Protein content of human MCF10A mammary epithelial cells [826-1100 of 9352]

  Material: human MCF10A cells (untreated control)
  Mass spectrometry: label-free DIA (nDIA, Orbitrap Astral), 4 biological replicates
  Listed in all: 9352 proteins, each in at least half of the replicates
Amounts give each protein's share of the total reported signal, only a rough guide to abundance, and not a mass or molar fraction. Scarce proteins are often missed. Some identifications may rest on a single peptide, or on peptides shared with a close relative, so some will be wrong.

| gene | accession | amount (ppm) |
| --- | --- | --- |
| AARS1 | P49588 | 210 |
| COPZ1 | P61923 | 200 |
| F11R | Q9Y624 | 200 |
| FARSA | Q9Y285 | 200 |
| KIF5C | O60282 | 200 |
| HP1BP3 | Q5SSJ5 | 200 |
| PTBP2 | Q9UKA9 | 200 |
| MYBBP1A | Q9BQG0 | 200 |
| ME2 | P23368 | 200 |
| MAL2 | Q969L2 | 200 |
| PSME2 | Q9UL46 | 200 |
| HMGB2 | P26583 | 200 |
| S100P | P25815 | 200 |
| IDH3A | P50213 | 200 |
| NUDT21 | O43809 | 200 |
| BZW2 | Q9Y6E2 | 200 |
| NDUFS8 | O00217 | 200 |
| JUP | P14923 | 200 |
| BCAP31 | P51572 | 200 |
| PGM1 | P36871 | 200 |
| PUF60 | Q9UHX1 | 200 |
| PTPN1 | P18031 | 200 |
| ITGA6 | P23229 | 200 |
| RAB14 | P61106 | 200 |
| SRP9 | P49458 | 200 |
| SUPT16H | Q9Y5B9 | 200 |
| PGRMC2 | O15173 | 200 |
| SF3B1 | O75533 | 200 |
| ALDH1A2 | O94788 | 200 |
| IPO5 | O00410 | 200 |
| PSMD6 | Q15008 | 200 |
| GNL3 | Q9BVP2 | 200 |
| EIF3D | O15371 | 200 |
| H1-0 | P07305 | 200 |
| ATP5ME | P56385 | 190 |
| GDF10 | P55107 | 190 |
| DDX3X | O00571 | 190 |
| SEC61A1 | P61619 | 190 |
| DYNLL2 | Q96FJ2 | 190 |
| EIF3E | P60228 | 190 |
| BOLA2 | Q9H3K6 | 190 |
| LUC7L | Q9NQ29 | 190 |
| TOMM40 | O96008 | 190 |
| AP1B1 | Q10567 | 190 |
| PAFAH1B1 | P43034 | 190 |
| PSMC6 | P62333 | 190 |
| CBR3 | O75828 | 190 |
| EIF3L | Q9Y262 | 190 |
| DBN1 | Q16643 | 190 |
| NDUFA5 | Q16718 | 190 |
| DTYMK | P23919 | 190 |
| API5 | Q9BZZ5 | 190 |
| NMT1 | P30419 | 190 |
| GSTK1 | Q9Y2Q3 | 190 |
| PPP2R2A | P63151 | 190 |
| EIF3H | O15372 | 190 |
| EHD3 | Q9NZN3 | 190 |
| SF3A3 | Q12874 | 190 |
| CAST | P20810 | 190 |
| CSNK2A1 | P68400 | 190 |
| GSR | P00390 | 190 |
| PSMD8 | P48556 | 190 |
| NPM3 | O75607 | 190 |
| HNRNPH3 | P31942 | 190 |
| GFUS | Q13630 | 190 |
| RRBP1 | Q9P2E9 | 190 |
| TMED9 | Q9BVK6 | 190 |
| TUBA3C/TUBA3D | P0DPH7 | 190 |
| DNAJB1 | P25685 | 190 |
| RAB6B | Q9NRW1 | 190 |
| NAXE | Q8NCW5 | 190 |
| TMT1A | Q9H8H3 | 190 |
| PRKAR2A | P13861 | 190 |
| GRPEL1 | Q9HAV7 | 190 |
| TES | Q9UGI8 | 190 |
| TNKS1BP1 | Q9C0C2 | 190 |
| TIMM44 | O43615 | 190 |
| SPRR1A | P35321 | 190 |
| SUCLG1 | P53597 | 190 |
| PMVK | Q15126 | 190 |
| ABCF1 | Q8NE71 | 190 |
| GOT1 | P17174 | 190 |
| DYNC1I2 | Q13409 | 190 |
| FAM3C | Q92520 | 190 |
| ARL6IP5 | O75915 | 180 |
| NDUFA8 | P51970 | 180 |
| IMMT | Q16891 | 180 |
| SERPINH1 | P50454 | 180 |
| SLC7A5 | Q01650 | 180 |
| RAC1 | P63000 | 180 |
| AK4 | P27144 | 180 |
| GLUL | P15104 | 180 |
| PRMT5 | O14744 | 180 |
| SLC25A24 | Q6NUK1 | 180 |
| LMAN1 | P49257 | 180 |
| LARP1 | Q6PKG0 | 180 |
| FARSB | Q9NSD9 | 180 |
| USO1 | O60763 | 180 |
| HNRNPR | O43390 | 180 |
| WDR77 | Q9BQA1 | 180 |
| EHD4 | Q9H223 | 180 |
| SDCBP | O00560 | 180 |
| MCTS1 | Q9ULC4 | 180 |
| ANXA8L1 | Q5VT79 | 180 |
| BAX | Q07812 | 180 |
| EIF4A3 | P38919 | 180 |
| TCOF1 | Q13428 | 180 |
| NDUFV2 | P19404 | 180 |
| G3BP2 | Q9UN86 | 180 |
| ALOX15B | O15296 | 180 |
| PSMB4 | P28070 | 180 |
| ELOB | Q15370 | 180 |
| TTLL12 | Q14166 | 180 |
| EIF4E | P06730 | 180 |
| U2AF1 | Q01081 | 180 |
| DDX50 | Q9BQ39 | 180 |
| HEBP2 | Q9Y5Z4 | 180 |
| SLC16A3 | O15427 | 180 |
| HEXB | P07686 | 180 |
| ADSL | P30566 | 180 |
| TRIM25 | Q14258 | 180 |
| ADRM1 | Q16186 | 180 |
| EMD | P50402 | 180 |
| DYNLL1 | P63167 | 180 |
| TUBB3 | Q13509 | 180 |
| SRP72 | O76094 | 170 |
| ITGA2 | P17301 | 170 |
| AP2A1 | O95782 | 170 |
| U2SURP | O15042 | 170 |
| EIF3K | Q9UBQ5 | 170 |
| VAMP8 | Q9BV40 | 170 |
| SPTBN2 | O15020 | 170 |
| ELOC | Q15369 | 170 |
| STK24 | Q9Y6E0 | 170 |
| PSMD13 | Q9UNM6 | 170 |
| SRRT | Q9BXP5 | 170 |
| RALY | Q9UKM9 | 170 |
| MAPRE1 | Q15691 | 170 |
| PRPF19 | Q9UMS4 | 170 |
| PFDN6 | O15212 | 170 |
| IFI16 | Q16666 | 170 |
| SLC25A13 | Q9UJS0 | 170 |
| HDAC1 | Q13547 | 170 |
| ETHE1 | O95571 | 170 |
| RPA1 | P27694 | 170 |
| HAPLN1 | P10915 | 170 |
| TMOD3 | Q9NYL9 | 170 |
| PSPH | P78330 | 170 |
| UGDH | O60701 | 170 |
| ABCE1 | P61221 | 170 |
| DIAPH1 | O60610 | 170 |
| MTDH | Q86UE4 | 170 |
| RAB3D | O95716 | 170 |
| XPO1 | O14980 | 170 |
| TFRC | P02786 | 170 |
| PPP1CB | P62140 | 170 |
| BPNT1 | O95861 | 170 |
| UMPS | P11172 | 170 |
| ADIRF | Q15847 | 170 |
| ERLIN2 | O94905 | 170 |
| PFKM | P08237 | 170 |
| PFKL | P17858 | 170 |
| GCLC | P48506 | 170 |
| ERP44 | Q9BS26 | 170 |
| APEH | P13798 | 170 |
| MGST2 | Q99735 | 170 |
| CLINT1 | Q14677 | 170 |
| CD59 | P13987 | 170 |
| ARL1 | P40616 | 170 |
| IDE | P14735 | 170 |
| TPM1 | P09493 | 170 |
| NDUFB10 | O96000 | 170 |
| IFITM3 | Q01628 | 170 |
| LXN | Q9BS40 | 170 |
| NDUFA13 | Q9P0J0 | 170 |
| PRXL2A | Q9BRX8 | 170 |
| CRABP2 | P29373 | 170 |
| CRIP2 | P52943 | 170 |
| ATP1B1 | P05026 | 170 |
| PSMD5 | Q16401 | 170 |
| CAB39 | Q9Y376 | 170 |
| CAPZA2 | P47755 | 170 |
| RBBP7 | Q16576 | 170 |
| PMPCA | Q10713 | 160 |
| LUC7L2 | Q9Y383 | 160 |
| HDGFL2 | Q7Z4V5 | 160 |
| SRSF9 | Q13242 | 160 |
| TMEM43 | Q9BTV4 | 160 |
| NASP | P49321 | 160 |
| MCM3 | P25205 | 160 |
| SPTBN1 | Q01082 | 160 |
| NDUFA10 | O95299 | 160 |
| ALDH1B1 | P30837 | 160 |
| QARS1 | P47897 | 160 |
| EPHX1 | P07099 | 160 |
| PDHB | P11177 | 160 |
| SF3A1 | Q15459 | 160 |
| AIFM1 | O95831 | 160 |
| DARS2 | Q6PI48 | 160 |
| CPNE5 | Q9HCH3 | 160 |
| LIMS1 | P48059 | 160 |
| RBM8A | Q9Y5S9 | 160 |
| COMT | P21964 | 160 |
| PSMF1 | Q92530 | 160 |
| CPSF6 | Q16630 | 160 |
| CAD | P27708 | 160 |
| NOP58 | Q9Y2X3 | 160 |
| PFDN5 | Q99471 | 160 |
| HDLBP | Q00341 | 160 |
| ACTR1A | P61163 | 160 |
| PGAM5 | Q96HS1 | 160 |
| PPIH | O43447 | 160 |
| PDCD4 | Q53EL6 | 160 |
| SPCS2 | Q15005 | 160 |
| UBA2 | Q9UBT2 | 160 |
| SNRPE | P62304 | 160 |
| PAFAH1B3 | Q15102 | 160 |
| AHNAK2 | Q8IVF2 | 160 |
| PGR | P06401 | 160 |
| PSMD12 | O00232 | 160 |
| PNN | Q9H307 | 160 |
| ITGA3 | P26006 | 160 |
| ARHGAP1 | Q07960 | 160 |
| DAP3 | P51398 | 160 |
| PI4KA | P42356 | 160 |
| IPO9 | Q96P70 | 160 |
| GTF2IRD2B | Q6EKJ0 | 160 |
| WDR43 | Q15061 | 160 |
| CARHSP1 | Q9Y2V2 | 160 |
| TMEM109 | Q9BVC6 | 160 |
| NSFL1C | Q9UNZ2 | 160 |
| GFM1 | Q96RP9 | 160 |
| ATP5MJ | P56378 | 160 |
| TNPO1 | Q92973 | 160 |
| DDX6 | P26196 | 160 |
| RBM14 | Q96PK6 | 160 |
| PALLD | Q8WX93 | 160 |
| PFN3 | P60673 | 160 |
| SNX1 | Q13596 | 160 |
| UBAP2L | Q14157 | 160 |
| ATP5MK | Q96IX5 | 160 |
| PFDN1 | O60925 | 160 |
| NAT10 | Q9H0A0 | 160 |
| CCAR2 | Q8N163 | 160 |
| PSPC1 | Q8WXF1 | 150 |
| ATP6V1A | P38606 | 150 |
| PMPCB | O75439 | 150 |
| MGST3 | O14880 | 150 |
| LIMA1 | Q9UHB6 | 150 |
| LETM1 | O95202 | 150 |
| ALDH18A1 | P54886 | 150 |
| PRPF8 | Q6P2Q9 | 150 |
| AP2B1 | P63010 | 150 |
| PNPT1 | Q8TCS8 | 150 |
| DNM2 | P50570 | 150 |
| RO60 | P10155 | 150 |
| TPR | P12270 | 150 |
| CRYZ | Q08257 | 150 |
| ALDH1A3 | P47895 | 150 |
| IGF2BP2 | Q9Y6M1 | 150 |
| DCTPP1 | Q9H773 | 150 |
| TAGLN3 | Q9UI15 | 150 |
| CHMP4B | Q9H444 | 150 |
| HLA-A | P04439 | 150 |
| SEPTIN10 | Q9P0V9 | 150 |
| NOP56 | O00567 | 150 |
| DNAJC7 | Q99615 | 150 |
| HACD3 | Q9P035 | 150 |
| SLC16A1 | P53985 | 150 |
| NTPCR | Q9BSD7 | 150 |
| SRSF6 | Q13247 | 150 |
| RRM1 | P23921 | 150 |
| HYOU1 | Q9Y4L1 | 150 |
| PTGFRN | Q9P2B2 | 150 |
| NIT2 | Q9NQR4 | 150 |